Protein content of adult mouse striatum (unexposed control mice) (1 to 204 of 8787)

The striatum, the main input nucleus of the basal ganglia, was dissected from 9–10-week-old mice not exposed to valproic acid before birth. These animals served as controls in a study of prenatal exposure to valproic acid, an antiepileptic drug whose use in pregnancy is a known environmental risk factor for autism. Proteins were extracted from whole tissue, digested, and quantified with isobaric tags after peptide fractionation.

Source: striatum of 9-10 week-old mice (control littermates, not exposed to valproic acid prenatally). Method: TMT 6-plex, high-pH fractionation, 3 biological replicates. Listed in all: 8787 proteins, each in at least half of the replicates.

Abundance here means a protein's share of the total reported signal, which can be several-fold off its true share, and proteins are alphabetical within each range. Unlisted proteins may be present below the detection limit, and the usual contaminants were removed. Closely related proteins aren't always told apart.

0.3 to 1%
- Actb Actin, cytoplasmic 1 [P60710]
- Atp1a3 Sodium/potassium-transporting ATPase subunit alpha-3 [Q6PIC6]
- Atp5f1a ATP synthase F(1) complex subunit alpha, mitochondrial [Q03265]
- Cltc Clathrin heavy chain 1 [Q68FD5]
- Dync1h1 Cytoplasmic dynein 1 heavy chain 1 [Q9JHU4]
- Plec Plectin [Q9QXS1]
- Sptan1 Spectrin alpha chain, non-erythrocytic 1 [P16546]
- Sptbn1 Spectrin beta chain, non-erythrocytic 1 [Q62261]
- Stxbp1 Syntaxin-binding protein 1 [O08599]
- Tuba1a Tubulin alpha-1A chain [P68369]
- Tubb2a Tubulin beta-2A chain [Q7TMM9]

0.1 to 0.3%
- Aco2 Aconitate hydratase, mitochondrial [Q99KI0]
- Actn1 Alpha-actinin-1 [Q7TPR4]
- Aldoa Fructose-bisphosphate aldolase A [P05064]
- Ank2 Ankyrin-2 [Q8C8R3]
- Ap2a1 AP-2 complex subunit alpha-1 [P17426]
- Ap2b1 AP-2 complex subunit beta [Q9DBG3]
- Atp1a1 Sodium/potassium-transporting ATPase subunit alpha-1 [Q8VDN2]
- Atp1a2 Sodium/potassium-transporting ATPase subunit alpha-2 [Q6PIE5]
- Atp1b1 Sodium/potassium-transporting ATPase subunit beta-1 [P14094]
- Atp2a2 Sarcoplasmic/endoplasmic reticulum calcium ATPase 2 [O55143]
- Atp2b1 Plasma membrane calcium-transporting ATPase 1 [G5E829]
- Atp2b2 Plasma membrane calcium-transporting ATPase 2 [Q9R0K7]
- Atp5f1b ATP synthase F(1) complex catalytic subunit beta, mitochondrial [P56480]
- Atp5f1c ATP synthase F(1) complex subunit gamma, mitochondrial [Q91VR2]
- Atp6v1a V-type proton ATPase catalytic subunit A [P50516]
- Basp1 Brain acid soluble protein 1 [Q91XV3]
- Bsn Protein bassoon [O88737]
- Calm2 Calmodulin-2 [P0DP27]
- Camk2b Calcium/calmodulin-dependent protein kinase type II subunit beta [P28652]
- Ckb Creatine kinase B-type [Q04447]
- Cnp 2',3'-cyclic-nucleotide 3'-phosphodiesterase [P16330]
- Cs Citrate synthase, mitochondrial [Q9CZU6]
- Dmxl2 DmX-like protein 2 [Q8BPN8]
- Dnm1 Dynamin-1 [P39053]
- Dpysl2 Dihydropyrimidinase-related protein 2 [O08553]
- Dst Dystonin [Q91ZU6]
- Eno1 Alpha-enolase [P17182]
- Epb41l3 Band 4.1-like protein 3 [Q9WV92]
- Fasn Fatty acid synthase [P19096]
- Gap43 Neuromodulin [P06837]
- Gapdh Glyceraldehyde-3-phosphate dehydrogenase [P16858]
- Glud1 Glutamate dehydrogenase 1, mitochondrial [P26443]
- Gnao1 Guanine nucleotide-binding protein G(o) subunit alpha [P18872]
- Got2 Aspartate aminotransferase, mitochondrial [P05202]
- Gpi Glucose-6-phosphate isomerase [P06745]
- Hk1 Hexokinase-1 [P17710]
- Hsp90ab1 Heat shock protein HSP 90-beta [P11499]
- Hspa4 Heat shock 70 kDa protein 4 [Q61316]
- Hspa8 Heat shock cognate 71 kDa protein [P63017]
- Hspa9 Stress-70 protein, mitochondrial [P38647]
- Hspd1 60 kDa heat shock protein, mitochondrial [P63038]
- Idh3a Isocitrate dehydrogenase [NAD] subunit alpha, mitochondrial [Q9D6R2]
- Immt MICOS complex subunit Mic60 [Q8CAQ8]
- Ina Alpha-internexin [P46660]
- Itpr1 Inositol 1,4,5-trisphosphate-gated calcium channel ITPR1 [P11881]
- Ldhb L-lactate dehydrogenase B chain [P16125]
- Macf1 Microtubule-actin cross-linking factor 1, isoforms 1/2/3/4 [Q9QXZ0]
- Map1a Microtubule-associated protein 1A [Q9QYR6]
- Map1b Microtubule-associated protein 1B [P14873]
- Map2 Microtubule-associated protein 2 [P20357]
- Map6 Microtubule-associated protein 6 [Q7TSJ2]
- Mbp Myelin basic protein [P04370]
- Mdh1 Malate dehydrogenase, cytoplasmic [P14152]
- Mdh2 Malate dehydrogenase, mitochondrial [P08249]
- Myh10 Myosin-10 [Q61879]
- Myo5a Unconventional myosin-Va [Q99104]
- Ncam1 Neural cell adhesion molecule 1 [P13595]
- Nefh Neurofilament heavy polypeptide [P19246]
- Nefl Neurofilament light polypeptide [P08551]
- Nefm Neurofilament medium polypeptide [P08553]
- Nsf Vesicle-fusing ATPase [P46460]
- Pacsin1 Protein kinase C and casein kinase substrate in neurons protein 1 [Q61644]
- Pclo Protein piccolo [Q9QYX7]
- Pgk1 Phosphoglycerate kinase 1 [P09411]
- Pkm Pyruvate kinase PKM [P52480]
- Plp1 Myelin proteolipid protein [P60202]
- Ppia Peptidyl-prolyl cis-trans isomerase A [P17742]
- Ppp3ca Protein phosphatase 3 catalytic subunit alpha [P63328]
- Prkcb Protein kinase C beta type [P68404]
- Slc1a2 Excitatory amino acid transporter 2 [P43006]
- Slc25a4 ADP/ATP translocase 1 [P48962]
- Snap25 Synaptosomal-associated protein 25 [P60879]
- Stx1b Syntaxin-1B [P61264]
- Syn1 Synapsin-1 [O88935]
- Syne1 Nesprin-1 [Q6ZWR6]
- Syt1 Synaptotagmin-1 [P46096]
- Tomm70 Mitochondrial import receptor subunit TOM70 [Q9CZW5]
- Vdac1 Non-selective voltage-gated ion channel VDAC1 [Q60932]
- Ywhae 14-3-3 protein epsilon [P62259]
- Ywhaz 14-3-3 protein zeta/delta [P63101]

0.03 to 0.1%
- Abat 4-aminobutyrate aminotransferase, mitochondrial [P61922]
- Acat1 Acetyl-CoA acetyltransferase, mitochondrial [Q8QZT1]
- Acly ATP-citrate synthase [Q91V92]
- Actn2 Alpha-actinin-2 [Q9JI91]
- Actn4 Alpha-actinin-4 [P57780]
- Add2 Beta-adducin [Q9QYB8]
- Ahcyl1 S-adenosylhomocysteine hydrolase-like protein 1 [Q80SW1]
- Ank3 Ankyrin-3 [G5E8K5]
- Anxa6 Annexin A6 [P14824]
- Ap2a2 AP-2 complex subunit alpha-2 [P17427]
- Ap2m1 AP-2 complex subunit mu [P84091]
- Atp5pb ATP synthase peripheral stalk subunit b, mitochondrial [Q9CQQ7]
- Atp5po ATP synthase peripheral stalk subunit OSCP, mitochondrial [Q9DB20]
- Atp6v0a1 V-type proton ATPase 116 kDa subunit a 1 [Q9Z1G4]
- Atp6v1b2 V-type proton ATPase subunit B, brain isoform [P62814]
- Atp6v1c1 V-type proton ATPase subunit C 1 [Q9Z1G3]
- Atp6v1e1 V-type proton ATPase subunit E 1 [P50518]
- Atp8a1 Phospholipid-transporting ATPase IA [P70704]
- Baiap2 BAR/IMD domain-containing adapter protein 2 [Q8BKX1]
- Cadps Calcium-dependent secretion activator 1 [Q80TJ1]
- Camk2a Calcium/calmodulin-dependent protein kinase type II subunit alpha [P11798]
- Cand1 Cullin-associated NEDD8-dissociated protein 1 [Q6ZQ38]
- Canx Calnexin [P35564]
- Cap1 Adenylyl cyclase-associated protein 1 [P40124]
- Cct8 T-complex protein 1 subunit theta [P42932]
- Cfl1 Cofilin-1 [P18760]
- Cit Citron Rho-interacting kinase [P49025]
- Ckap5 Cytoskeleton-associated protein 5 [A2AGT5]
- Ckmt1 Creatine kinase U-type, mitochondrial [P30275]
- Cntn1 Contactin-1 [P12960]
- Cox4i1 Cytochrome c oxidase subunit 4 isoform 1, mitochondrial [P19783]
- Cyfip2 Cytoplasmic FMR1-interacting protein 2 [Q5SQX6]
- Dld Dihydrolipoyl dehydrogenase, mitochondrial [O08749]
- Dnm1l Dynamin-1-like protein [Q8K1M6]
- Eef1a2 Elongation factor 1-alpha 2 [P62631]
- Eef2 Elongation factor 2 [P58252]
- Eno2 Gamma-enolase [P17183]
- Epb41l1 Band 4.1-like protein 1 [Q9Z2H5]
- Eprs1 Bifunctional glutamate/proline--tRNA ligase [Q8CGC7]
- Erc2 ERC protein 2 [Q6PH08]
- Gdi1 Rab GDP dissociation inhibitor alpha [P50396]
- Gdi2 Rab GDP dissociation inhibitor beta [Q61598]
- Gfap Glial fibrillary acidic protein [P03995]
- Glul Glutamine synthetase [P15105]
- Got1 Aspartate aminotransferase, cytoplasmic [P05201]
- Gpd2 Glycerol-3-phosphate dehydrogenase, mitochondrial [Q64521]
- Gstm1 Glutathione S-transferase Mu 1 [P10649]
- Hnrnpk Heterogeneous nuclear ribonucleoprotein K [P61979]
- Hpca Neuron-specific calcium-binding protein hippocalcin [P84075]
- Hsp90aa1 Heat shock protein HSP 90-alpha [P07901]
- Hsp90b1 Endoplasmin [P08113]
- Hspa4l Heat shock 70 kDa protein 4L [P48722]
- Hspa5 Endoplasmic reticulum chaperone BiP [P20029]
- Hsph1 Heat shock protein 105 kDa [Q61699]
- Lrp1 Prolow-density lipoprotein receptor-related protein 1 [Q91ZX7]
- Lrpprc Leucine-rich PPR motif-containing protein, mitochondrial [Q6PB66]
- Mapt Microtubule-associated protein tau [P10637]
- Matr3 Matrin-3 [Q8K310]
- Myh9 Myosin-9 [Q8VDD5]
- Myo18a Unconventional myosin-XVIIIa [Q9JMH9]
- Napb Beta-soluble NSF attachment protein [P28663]
- Nbea Neurobeachin [Q9EPN1]
- Nckap1 Nck-associated protein 1 [P28660]
- Ncl Nucleolin [P09405]
- Ndufs1 NADH-ubiquinone oxidoreductase 75 kDa subunit, mitochondrial [Q91VD9]
- Ogdh 2-oxoglutarate dehydrogenase complex component E1 [Q60597]
- Opa1 Dynamin-like GTPase OPA1, mitochondrial [P58281]
- Oxct1 Succinyl-CoA:3-ketoacid coenzyme A transferase 1, mitochondrial [Q9D0K2]
- Pde10a cAMP and cAMP-inhibited cGMP 3',5'-cyclic phosphodiesterase 10A [Q8CA95]
- Pdha1 Pyruvate dehydrogenase E1 component subunit alpha, somatic form, mitochondrial [P35486]
- Pdia3 Protein disulfide-isomerase A3 [P27773]
- Pfkm ATP-dependent 6-phosphofructokinase, muscle type [P47857]
- Pfkp ATP-dependent 6-phosphofructokinase, platelet type [Q9WUA3]
- Pgam1 Phosphoglycerate mutase 1 [Q9DBJ1]
- Pi4ka Phosphatidylinositol 4-kinase alpha [E9Q3L2]
- Plcb1 1-phosphatidylinositol 4,5-bisphosphate phosphodiesterase beta-1 [Q9Z1B3]
- Ppfia3 Liprin-alpha-3 [P60469]
- Ppp2r1a Serine/threonine-protein phosphatase 2A 65 kDa regulatory subunit A alpha isoform [Q76MZ3]
- Rock2 Rho-associated protein kinase 2 [P70336]
- Rps27a Ubiquitin-ribosomal protein eS31 fusion protein [P62983]
- Rtn1 Reticulon-1 [Q8K0T0]
- Ryr2 Ryanodine receptor 2 [E9Q401]
- Scn2a Sodium channel protein type 2 subunit alpha [B1AWN6]
- Sdha Succinate dehydrogenase [ubiquinone] flavoprotein subunit, mitochondrial [Q8K2B3]
- Septin11 Septin-11 [Q8C1B7]
- Septin7 Septin-7 [O55131]
- Sh3gl2 Endophilin-A1 [Q62420]
- Shank3 SH3 and multiple ankyrin repeat domains protein 3 [Q4ACU6]
- Slc12a5 Solute carrier family 12 member 5 [Q91V14]
- Slc25a12 Electrogenic aspartate/glutamate antiporter SLC25A12, mitochondrial [Q8BH59]
- Slc25a3 Solute carrier family 25 member 3 [Q8VEM8]
- Slc25a5 ADP/ATP translocase 2 [P51881]
- Snap91 Clathrin coat assembly protein AP180 [Q61548]
- Sptb Spectrin beta chain, erythrocytic [P15508]
- Srcin1 SRC kinase signaling inhibitor 1 [Q9QWI6]
- Stip1 Stress-induced-phosphoprotein 1 [Q60864]
- Sucla2 Succinate--CoA ligase [ADP-forming] subunit beta, mitochondrial [Q9Z2I9]
- Syngap1 Ras/Rap GTPase-activating protein SynGAP [F6SEU4]
- Synj1 Synaptojanin-1 [Q8CHC4]
- Syp Synaptophysin [Q62277]
- Tln1 Talin-1 [P26039]
- Tln2 Talin-2 [Q71LX4]
- Tpi1 Triosephosphate isomerase [P17751]
- Tpm1 Tropomyosin alpha-1 chain [P58771]
- Uba1 Ubiquitin-like modifier-activating enzyme 1 [Q02053]
- Ubr4 E3 ubiquitin-protein ligase UBR4 [A2AN08]
- Uqcrc2 Cytochrome b-c1 complex subunit 2, mitochondrial [Q9DB77]
- Usp9x Ubiquitin carboxyl-terminal hydrolase 9X [P70398]
- Vcp Transitional endoplasmic reticulum ATPase [Q01853]
- Vps13c Intermembrane lipid transfer protein VPS13C [Q8BX70]
- Ywhag 14-3-3 protein gamma [P61982]
- Ywhah 14-3-3 protein eta [P68510]
- Ywhaq 14-3-3 protein theta [P68254]

The most abundant proteins are typical of neural tissue: non-erythrocytic spectrins, the neuron-specific sodium pump subunit Atp1a3, tubulins, and presynaptic machinery such as Stxbp1, Nsf, dynamin-1, synapsin-1 and Snap25. Myelin proteins Cnp and Mbp also rank high, consistent with the myelinated fibre bundles that run through the striatum. Large scaffold proteins like spectrins, dynein heavy chain and plectin sit near the top, partly because bigger proteins yield more peptides.